# PE 20:4_22:6

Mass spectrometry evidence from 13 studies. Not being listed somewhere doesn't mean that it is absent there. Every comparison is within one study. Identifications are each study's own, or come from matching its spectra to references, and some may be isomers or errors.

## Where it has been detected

liver (Mus musculus) — 2 studies
heart (Mus musculus) — 2 studies
skeletal muscle (Danio rerio) — 1 study
MIA PaCa-2 cells (Homo sapiens) — 1 study
dorsolateral prefrontal cortex (Homo sapiens) — 1 study
retina (Mus musculus) — 1 study
spinal cord (Mus musculus) — 1 study
bone marrow-derived macrophages (Mus musculus) — 1 study
brain (Mus musculus) — 1 study
CD8+ T cells (Mus musculus) — 1 study
hippocampus (Rattus norvegicus) — 1 study
heart (Rattus norvegicus) — 1 study
brown adipose tissue (Rattus norvegicus) — 1 study
optic chiasm (Xenopus laevis) — 1 study
optic tectum (Xenopus laevis) — 1 study

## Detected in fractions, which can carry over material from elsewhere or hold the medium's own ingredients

heart, mitochondria (Mus musculus) — 1 study

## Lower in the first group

bone marrow-derived macrophages from mice | LPS plus IFNγ vs untreated | 3.4x (n=4)